2'-Deoxyadenosine 3'-monophosphate

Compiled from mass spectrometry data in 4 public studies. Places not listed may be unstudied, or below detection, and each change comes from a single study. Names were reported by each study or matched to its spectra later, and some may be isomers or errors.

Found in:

• liver (Homo sapiens); 1 study
• spleen B cells (Mus musculus); 1 study
• cecal contents (Mus musculus); 1 study
• rumen fluid (Ovis aries); 1 study